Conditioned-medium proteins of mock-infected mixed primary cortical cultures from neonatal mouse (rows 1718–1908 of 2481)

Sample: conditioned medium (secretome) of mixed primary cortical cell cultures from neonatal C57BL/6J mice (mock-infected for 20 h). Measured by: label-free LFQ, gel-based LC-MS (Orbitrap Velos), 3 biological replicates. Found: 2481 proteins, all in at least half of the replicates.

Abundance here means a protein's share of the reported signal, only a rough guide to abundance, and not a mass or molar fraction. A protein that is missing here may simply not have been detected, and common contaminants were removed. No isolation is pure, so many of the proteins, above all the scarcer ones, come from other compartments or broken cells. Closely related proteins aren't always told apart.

1718. Cdkn2aip (CDKN2A-interacting protein) [Q8BI72]  18 ppm, found in 2 of 3
1719. Rab5a (Ras-related protein Rab-5A) [Q9CQD1]  18 ppm, found in 2 of 3
1720. Siae (Sialate O-acetylesterase) [P70665]  18 ppm
1721. Nop58 (Nucleolar protein 58) [Q6DFW4]  18 ppm
1722. Anp32b (Acidic leucine-rich nuclear phosphoprotein 32 family member B) [Q9EST5]  17 ppm
1723. St8sia2 (Alpha-2,8-sialyltransferase 8B) [O35696]  17 ppm, found in 2 of 3
1724. Tsr2 (Pre-rRNA-processing protein TSR2 homolog) [Q8C8T8]  17 ppm
1725. Rraga/Rragb (Ras-related GTP-binding protein A) [Q80X95]  17 ppm, found in 2 of 3
1726. Actr10 (Actin-related protein 10) [Q9QZB7]  17 ppm, found in 2 of 3
1727. Exosc6 (Exosome complex component MTR3) [Q8BTW3]  17 ppm
1728. Atp1b1 (Sodium/potassium-transporting ATPase subunit beta-1) [P14094]  17 ppm
1729. Xpnpep1 (Xaa-Pro aminopeptidase 1) [Q6P1B1]  17 ppm
1730. Dync1i1 (Cytoplasmic dynein 1 intermediate chain 1) [O88485]  17 ppm
1731. Cpsf7 (Cleavage and polyadenylation specificity factor subunit 7) [Q8BTV2]  17 ppm
1732. Eps15 (Epidermal growth factor receptor substrate 15) [P42567]  17 ppm, found in 2 of 3
1733. Tbc1d15 (TBC1 domain family member 15) [Q9CXF4]  17 ppm, found in 2 of 3
1734. Gnptg (N-acetylglucosamine-1-phosphotransferase subunit gamma) [Q6S5C2]  17 ppm
1735. Comt (Catechol O-methyltransferase) [O88587]  17 ppm
1736. Abhd14b (Putative protein-lysine deacylase ABHD14B) [Q8VCR7]  17 ppm, found in 2 of 3
1737. Kif2a (Kinesin-like protein KIF2A) [P28740]  17 ppm, found in 2 of 3
1738. Tpd52 (Tumor protein D52) [Q62393]  17 ppm
1739. Sdha (Succinate dehydrogenase [ubiquinone] flavoprotein subunit, mitochondrial) [Q8K2B3]  17 ppm
1740. Abhd10 (Palmitoyl-protein thioesterase ABHD10, mitochondrial) [Q6PE15]  17 ppm
1741. Hnrnph2 (Heterogeneous nuclear ribonucleoprotein H2) [P70333]  17 ppm, found in 2 of 3
1742. Osbp (Oxysterol-binding protein 1) [Q3B7Z2]  17 ppm, found in 2 of 3
1743. Dpp8 (Dipeptidyl peptidase 8) [Q80YA7]  17 ppm, found in 2 of 3
1744. Arf4 (ADP-ribosylation factor 4) [P61750]  17 ppm
1745. Chmp2a (Charged multivesicular body protein 2a) [Q9DB34]  17 ppm
1746. Hdlbp (Vigilin) [Q8VDJ3]  17 ppm, found in 2 of 3
1747. Golm2 (Protein GOLM2) [Q6P2L7]  16 ppm, found in 2 of 3
1748. Arfgap2 (ADP-ribosylation factor GTPase-activating protein 2) [Q99K28]  16 ppm
1749. Mcts1 (Malignant T-cell-amplified sequence 1) [Q9DB27]  16 ppm
1750. Vat1l (Synaptic vesicle membrane protein VAT-1 homolog-like) [Q80TB8]  16 ppm, found in 2 of 3
1751. Pld3 (5'-3' exonuclease PLD3) [O35405]  16 ppm, found in 2 of 3
1752. Pacs1 (Phosphofurin acidic cluster sorting protein 1) [Q8K212]  16 ppm
1753. Sar1a (Small COPII coat GTPase SAR1A) [P36536]  16 ppm
1754. Itgb1 (Integrin beta-1) [P09055]  16 ppm
1755. Cox7c (Cytochrome c oxidase subunit 7C, mitochondrial) [P17665]  16 ppm, found in 2 of 3
1756. Snx6 (Sorting nexin-6) [Q6P8X1]  16 ppm, found in 2 of 3
1757. Ncbp1 (Nuclear cap-binding protein subunit 1) [Q3UYV9]  16 ppm, found in 2 of 3
1758. Rab4b (Ras-related protein Rab-4B) [Q91ZR1]  16 ppm, found in 2 of 3
1759. Wdr13 (WD repeat-containing protein 13) [Q91V09]  16 ppm, found in 2 of 3
1760. Eif3d (Eukaryotic translation initiation factor 3 subunit D) [O70194]  16 ppm, found in 2 of 3
1761. Rbm25 (RNA-binding protein 25) [B2RY56]  16 ppm, found in 2 of 3
1762. Mapda (N6-Methyl-AMP deaminase) [Q80SY6]  16 ppm, found in 2 of 3
1763. Gbe1 (1,4-alpha-glucan-branching enzyme) [Q9D6Y9]  16 ppm, found in 2 of 3
1764. Bag1 (BAG family molecular chaperone regulator 1) [Q60739]  16 ppm
1765. Flot1 (Flotillin-1) [O08917]  16 ppm, found in 2 of 3
1766. Thyn1 (Thymocyte nuclear protein 1) [Q91YJ3]  16 ppm
1767. Srgap3 (SLIT-ROBO Rho GTPase-activating protein 3) [Q812A2]  16 ppm, found in 2 of 3
1768. Csde1 (Cold shock domain-containing protein E1) [Q91W50]  16 ppm, found in 2 of 3
1769. Diablo (Diablo IAP-binding mitochondrial protein) [Q9JIQ3]  16 ppm
1770. Msi2 (RNA-binding protein Musashi homolog 2) [Q920Q6]  16 ppm
1771. Dad1 (Dolichyl-diphosphooligosaccharide--protein glycosyltransferase subunit DAD1) [P61804]  16 ppm, found in 2 of 3
1772. Polr2d (DNA-directed RNA polymerase II subunit RPB4) [Q9D7M8]  16 ppm
1773. Raly (RNA-binding protein Raly) [Q64012]  16 ppm
1774. Dnm1 (Dynamin-1) [P39053]  16 ppm, found in 2 of 3
1775. Nlgn4l (Neuroligin 4-like) [B0F2B4]  16 ppm
1776. Psmb9 (Proteasome subunit beta type-9) [P28076]  16 ppm
1777. Cdkn1b (Cyclin-dependent kinase inhibitor 1B) [P46414]  16 ppm
1778. Strip1 (Striatin-interacting protein 1) [Q8C079]  16 ppm, found in 2 of 3
1779. Sar1b (Small COPII coat GTPase SAR1B) [Q9CQC9]  16 ppm
1780. Abhd11 (sn-1-specific diacylglycerol lipase ABHD11) [Q8K4F5]  16 ppm
1781. Rrm1 (Ribonucleoside-diphosphate reductase large subunit) [P07742]  15 ppm
1782. Islr2 (Immunoglobulin superfamily containing leucine-rich repeat protein 2) [Q5RKR3]  15 ppm
1783. Tab1 (TGF-beta-activated kinase 1 and MAP3K7-binding protein 1) [Q8CF89]  15 ppm, found in 2 of 3
1784. Nme7 (Nucleoside diphosphate kinase homolog 7) [Q9QXL8]  15 ppm
1785. Prkacb (cAMP-dependent protein kinase catalytic subunit beta) [P68181]  15 ppm, found in 2 of 3
1786. Isyna1 (Inositol-3-phosphate synthase 1) [Q9JHU9]  15 ppm, found in 2 of 3
1787. Ncs1 (Neuronal calcium sensor 1) [Q8BNY6]  15 ppm
1788. Ddx23 (Probable ATP-dependent RNA helicase DDX23) [D3Z0M9]  15 ppm, found in 2 of 3
1789. Smarca5 (SWI/SNF-related matrix-associated actin-dependent regulator of chromatin subfamily A member 5) [Q91ZW3]  15 ppm, found in 2 of 3
1790. Asl (Argininosuccinate lyase) [Q91YI0]  15 ppm, found in 2 of 3
1791. Gga1 (ADP-ribosylation factor-binding protein GGA1) [Q8R0H9]  15 ppm, found in 2 of 3
1792. Dlat (Dihydrolipoyllysine-residue acetyltransferase component of pyruvate dehydrogenase complex, mitochondrial) [Q8BMF4]  15 ppm
1793. Dguok (Deoxyguanosine kinase, mitochondrial) [Q9QX60]  15 ppm
1794. Ostf1 (Osteoclast-stimulating factor 1) [Q62422]  15 ppm
1795. Ephx1 (Epoxide hydrolase 1) [Q9D379]  15 ppm, found in 2 of 3
1796. Luc7l3 (Luc7-like protein 3) [Q5SUF2]  15 ppm, found in 2 of 3
1797. Dtd2 (D-aminoacyl-tRNA deacylase 2) [Q8BHA3]  15 ppm, found in 2 of 3
1798. Zc3h18 (Zinc finger CCCH domain-containing protein 18) [Q0P678]  15 ppm, found in 2 of 3
1799. Syne2 (Nesprin-2) [Q6ZWQ0]  15 ppm, found in 2 of 3
1800. Anxa7 (Annexin A7) [Q07076]  15 ppm, found in 2 of 3
1801. Dpp9 (Dipeptidyl peptidase 9) [Q8BVG4]  15 ppm
1802. Rbm39 (RNA-binding protein 39) [Q8VH51]  15 ppm
1803. Rbm26 (RNA-binding protein 26) [Q6NZN0]  15 ppm, found in 2 of 3
1804. Atp1a3 (Sodium/potassium-transporting ATPase subunit alpha-3) [Q6PIC6]  15 ppm, found in 2 of 3
1805. Ubqln1 (Ubiquilin-1) [Q8R317]  15 ppm, found in 2 of 3
1806. Rae1 (mRNA export factor) [Q8C570]  15 ppm, found in 2 of 3
1807. Stambp (STAM-binding protein) [Q9CQ26]  15 ppm, found in 2 of 3
1808. Phf6 (PHD finger protein 6) [Q9D4J7]  15 ppm
1809. Dync1li2 (Cytoplasmic dynein 1 light intermediate chain 2) [Q6PDL0]  15 ppm, found in 2 of 3
1810. Atp5mf (ATP synthase F(0) complex subunit f, mitochondrial) [P56135]  15 ppm, found in 2 of 3
1811. Dazap1 (DAZ-associated protein 1) [Q9JII5]  15 ppm
1812. Cyb5r3 (NADH-cytochrome b5 reductase 3) [Q9DCN2]  14 ppm
1813. Bcas2 (Pre-mRNA-splicing factor SPF27) [Q9D287]  14 ppm
1814. Trmt112 (Multifunctional methyltransferase subunit TRM112-like protein) [Q9DCG9]  14 ppm
1815. Virma (Protein virilizer homolog) [A2AIV2]  14 ppm, found in 2 of 3
1816. Thoc1 (THO complex subunit 1) [Q8R3N6]  14 ppm, found in 2 of 3
1817. Mapre2 (Microtubule-associated protein RP/EB family member 2) [Q8R001]  14 ppm, found in 2 of 3
1818. Skic3 (Superkiller complex protein 3) [F8VPK0]  14 ppm
1819. Opcml (Opioid binding protein/cell adhesion molecule-like) [Q6DFY2]  14 ppm
1820. Rap2a (Ras-related protein Rap-2a) [Q80ZJ1]  14 ppm, found in 2 of 3
1821. Ndufs1 (NADH-ubiquinone oxidoreductase 75 kDa subunit, mitochondrial) [Q91VD9]  14 ppm
1822. Usp47 (Ubiquitin carboxyl-terminal hydrolase 47) [Q8BY87]  14 ppm, found in 2 of 3
1823. Srpk2 (SRSF protein kinase 2) [O54781]  14 ppm, found in 2 of 3
1824. Ivd (Isovaleryl-CoA dehydrogenase, mitochondrial) [Q9JHI5]  14 ppm, found in 2 of 3
1825. Nanp (N-acylneuraminate-9-phosphatase) [Q9CPT3]  14 ppm
1826. Canx (Calnexin) [P35564]  14 ppm
1827. Rbm12 (RNA-binding protein 12) [Q8R4X3]  14 ppm
1828. Larp7 (La-related protein 7) [Q05CL8]  14 ppm, found in 2 of 3
1829. Ifitm3 (Interferon-induced transmembrane protein 3) [Q9CQW9]  14 ppm
1830. Slc2a1 (Solute carrier family 2, facilitated glucose transporter member 1) [P17809]  14 ppm
1831. Abraxas2 (BRISC complex subunit Abraxas 2) [Q3TCJ1]  14 ppm, found in 2 of 3
1832. Lactb2 (Endoribonuclease LACTB2) [Q99KR3]  14 ppm, found in 2 of 3
1833. Vamp3 (Vesicle-associated membrane protein 3) [P63024]  14 ppm, found in 2 of 3
1834. U2surp (U2 snRNP-associated SURP motif-containing protein) [Q6NV83]  14 ppm
1835. Adk (Adenosine kinase) [P55264]  14 ppm
1836. Mvb12b (Multivesicular body subunit 12B) [Q6KAU4]  14 ppm
1837. Eif2b2 (Translation initiation factor eIF2B subunit beta) [Q99LD9]  14 ppm, found in 2 of 3
1838. Prcp (Lysosomal Pro-X carboxypeptidase) [Q7TMR0]  14 ppm, found in 2 of 3
1839. Dnaja1 (DnaJ homolog subfamily A member 1) [P63037]  14 ppm
1840. Lama5 (Laminin subunit alpha-5) [Q61001]  14 ppm, found in 2 of 3
1841. Baiap2 (BAR/IMD domain-containing adapter protein 2) [Q8BKX1]  14 ppm
1842. Naa10 (N-alpha-acetyltransferase 10) [Q9QY36]  14 ppm
1843. Atp5po (ATP synthase peripheral stalk subunit OSCP, mitochondrial) [Q9DB20]  14 ppm
1844. Wapl (Wings apart-like protein homolog) [Q65Z40]  14 ppm, found in 2 of 3
1845. Ppp1r2 (Protein phosphatase inhibitor 2) [Q9DCL8]  14 ppm
1846. Ubxn7 (UBX domain-containing protein 7) [Q6P5G6]  13 ppm
1847. Nme3 (Nucleoside diphosphate kinase 3) [Q9WV85]  13 ppm
1848. Sec23ip (SEC23-interacting protein) [Q6NZC7]  13 ppm, found in 2 of 3
1849. Plat (Tissue-type plasminogen activator) [P11214]  13 ppm
1850. Atp5f1e (ATP synthase F(1) complex subunit epsilon, mitochondrial) [P56382]  13 ppm, found in 2 of 3
1851. Actr1b (Beta-centractin) [Q8R5C5]  13 ppm, found in 2 of 3
1852. Strbp (Spermatid perinuclear RNA-binding protein) [Q91WM1]  13 ppm
1853. Camkv (CaM kinase-like vesicle-associated protein) [Q3UHL1]  13 ppm, found in 2 of 3
1854. Fahd1 (Oxaloacetate tautomerase FAHD1, mitochondrial) [Q8R0F8]  13 ppm
1855. Aamdc (Mth938 domain-containing protein) [Q8R0P4]  13 ppm, found in 2 of 3
1856. Rtcb (RNA-splicing ligase RtcB homolog) [Q99LF4]  13 ppm
1857. Vti1b (Vesicle transport through interaction with t-SNAREs homolog 1B) [O88384]  13 ppm
1858. Rlbp1 (Retinaldehyde-binding protein 1) [Q9Z275]  13 ppm, found in 2 of 3
1859. Ids (Iduronate 2-sulfatase) [Q08890]  13 ppm
1860. Dcaf7 (DDB1- and CUL4-associated factor 7) [P61963]  13 ppm, found in 2 of 3
1861. Tnpo3 (Transportin-3) [Q6P2B1]  13 ppm, found in 2 of 3
1862. Arf5 (ADP-ribosylation factor 5) [P84084]  13 ppm, found in 2 of 3
1863. Ext2 (Exostosin-2) [P70428]  13 ppm, found in 2 of 3
1864. Smap (Small acidic protein) [Q9R0P4]  13 ppm, found in 2 of 3
1865. Aif1l (Allograft inflammatory factor 1-like) [Q9EQX4]  13 ppm, found in 2 of 3
1866. Ppp2r5d (Serine/threonine-protein phosphatase 2A 56 kDa regulatory subunit) [Q91V89]  13 ppm, found in 2 of 3
1867. Fbxo22 (F-box only protein 22) [Q78JE5]  13 ppm
1868. Ctss (Cathepsin S) [O70370]  13 ppm, found in 2 of 3
1869. Gatad2b (Transcriptional repressor p66-beta) [Q8VHR5]  13 ppm
1870. Kyat1 (Kynurenine--oxoglutarate transaminase 1) [Q8BTY1]  13 ppm, found in 2 of 3
1871. Ptrhd1 (Putative peptidyl-tRNA hydrolase PTRHD1) [D3Z4S3]  13 ppm, found in 2 of 3
1872. Acp6 (Lysophosphatidic acid phosphatase type 6) [Q8BP40]  13 ppm, found in 2 of 3
1873. Naglu (Alpha-N-acetylglucosaminidase) [O88325]  13 ppm, found in 2 of 3
1874. Man1c1 (alpha-1,2-Mannosidase) [Q6NXK9]  13 ppm, found in 2 of 3
1875. Celsr2 (Cadherin EGF LAG seven-pass G-type receptor 2) [Q9R0M0]  13 ppm
1876. Chchd3 (MICOS complex subunit Mic19) [Q9CRB9]  13 ppm
1877. Mrto4 (mRNA turnover protein 4 homolog) [Q9D0I8]  13 ppm, found in 2 of 3
1878. Acss1 (Acetyl-coenzyme A synthetase 2-like, mitochondrial) [Q99NB1]  13 ppm, found in 2 of 3
1879. Gipc1 (PDZ domain-containing protein GIPC1) [Q9Z0G0]  13 ppm, found in 2 of 3
1880. Vrk1 (Serine/threonine-protein kinase VRK1) [Q80X41]  13 ppm, found in 2 of 3
1881. Rras (Ras-related protein R-Ras) [P10833]  13 ppm
1882. Pgam5 (Serine/threonine-protein phosphatase PGAM5, mitochondrial) [Q8BX10]  13 ppm
1883. Gsk3b (Glycogen synthase kinase-3 beta) [Q9WV60]  13 ppm, found in 2 of 3
1884. Ubtf (Nucleolar transcription factor 1) [P25976]  13 ppm
1885. Gtf2f2 (General transcription factor IIF subunit 2) [Q8R0A0]  13 ppm, found in 2 of 3
1886. Lhfpl4 (LHFPL tetraspan subfamily member 4 protein) [Q5U4E0]  13 ppm
1887. Amz2 (Archaemetzincin-2) [Q400C8]  13 ppm, found in 2 of 3
1888. Clpx (ATP-dependent clpX-like chaperone, mitochondrial) [Q9JHS4]  13 ppm, found in 2 of 3
1889. Aimp2 (Aminoacyl tRNA synthase complex-interacting multifunctional protein 2) [Q8R010]  13 ppm, found in 2 of 3
1890. Tfam (Transcription factor A, mitochondrial) [P40630]  13 ppm
1891. Ppp6r3 (Serine/threonine-protein phosphatase 6 regulatory subunit 3) [Q922D4]  13 ppm, found in 2 of 3
1892. Bag5 (BAG family molecular chaperone regulator 5) [Q8CI32]  13 ppm, found in 2 of 3
1893. Rcc1 (Regulator of chromosome condensation) [Q8VE37]  13 ppm, found in 2 of 3
1894. Map7d1 (MAP7 domain-containing protein 1) [A2AJI0]  13 ppm, found in 2 of 3
1895. Mcm6 (DNA replication licensing factor MCM6) [P97311]  13 ppm
1896. Rac3 (Ras-related C3 botulinum toxin substrate 3) [P60764]  13 ppm
1897. Rpl22l1 (Ribosomal protein eL22-like 1) [Q9D7S7]  12 ppm
1898. Smarcc1 (SWI/SNF complex subunit SMARCC1) [P97496]  12 ppm, found in 2 of 3
1899. Fmr1 (Fragile X messenger ribonucleoprotein 1) [P35922]  12 ppm
1900. Mindy1 (Ubiquitin carboxyl-terminal hydrolase MINDY-1) [Q76LS9]  12 ppm, found in 2 of 3
1901. Rpl37a (Large ribosomal subunit protein eL43) [P61514]  12 ppm, found in 2 of 3
1902. Lrrc47 (Leucine-rich repeat-containing protein 47) [Q505F5]  12 ppm, found in 2 of 3
1903. Ccdc88a (Girdin) [Q5SNZ0]  12 ppm, found in 2 of 3
1904. Fbl (rRNA 2'-O-methyltransferase fibrillarin) [P35550]  12 ppm, found in 2 of 3
1905. Naa50 (N-alpha-acetyltransferase 50) [Q6PGB6]  12 ppm
1906. Sfxn1 (Sideroflexin-1) [Q99JR1]  12 ppm, found in 2 of 3
1907. Nudt11/Nudt10 (Diphosphoinositol polyphosphate phosphohydrolase 3-beta) [P0C028]  12 ppm, found in 2 of 3
1908. Ubqln4 (Ubiquilin-4) [Q99NB8]  12 ppm, found in 2 of 3